== ADK2, Adenosine kinase 2, Arabidopsis thaliana ==

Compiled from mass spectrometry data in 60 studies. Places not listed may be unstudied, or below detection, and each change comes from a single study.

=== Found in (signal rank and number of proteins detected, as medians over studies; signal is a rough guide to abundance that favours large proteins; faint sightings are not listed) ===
* cell suspension culture | rank 120 of 4800 (1 study)
* seedling (Arabidopsis thaliana with Actinacidiphila cocklensis) | rank 210 of 2400 (1 study)
* seedling (Arabidopsis thaliana with Actinacidiphila bryophytorum) | rank 230 of 2400 (1 study)
* root | rank 400 of 4800 (7 studies, 130 to 1800)
* dry seed | rank 340 of 2800 (1 study)
* shoot | rank 720 of 4100 (6 studies, 300 to 2200)
* seedling | rank 840 of 3800 (18 studies, middle half 420 to 1500)
* cultured cells | rank 900 of 3500 (3 studies, 550 to 1300)
* leaf | rank 850 of 2700 (12 studies, middle half 610 to 1200)
* seed | rank 650 of 1400 (3 studies, 560 to 850)
* leaf epidermis | rank 1400 of 3700 (1 study)
* whole plant | rank 1700 of 4600 (5 studies, 600 to 3200)
* rosette | rank 1600 of 3800 (3 studies, 660 to 1600)
* leaf epidermis (Arabidopsis thaliana with Fusarium graminearum) | rank 1600 of 3600 (1 study)

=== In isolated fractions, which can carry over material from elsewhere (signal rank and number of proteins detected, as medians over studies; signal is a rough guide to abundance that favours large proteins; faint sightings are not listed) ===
* hypocotyl, cytosol | rank 140 of 2900 (1 study)
* root, plasma membrane | rank 570 of 4800 (1 study)
* cell suspension culture, soluble fraction | rank 1100 of 6000 (1 study)

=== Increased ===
* chromatin-enriched fraction of 5-day-old etiolated Arabidopsis thaliana Col-0 seedling shoots; low phosphate with jasmonic acid vs control medium: 12-fold (n=3)

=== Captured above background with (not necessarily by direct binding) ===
* mitochondria from flower buds of Arabidopsis thaliana expressing the IMTACT construct; IMTACT affinity-purified vs crude mitochondrial fraction, flower buds: 2.1-fold (n=4)
* streptavidin pull-downs from Arabidopsis thaliana seedlings expressing RGA-TurboID vs streptavidin pull-downs from Arabidopsis thaliana seedlings expressing GFP-TurboID; RGA-TurboID pull-down vs GFP-TurboID control: 2.1-fold (n=3)

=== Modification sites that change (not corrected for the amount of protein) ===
* K321 ubiquitination (K-ε-GG) (Q9LZG0): 10-day-old Arabidopsis thaliana seedlings; dexamethasone (10 µM, 6 h, VND7 induction) vs mock, in VND7-VP16-GR line: 1.9-fold lower (n=4)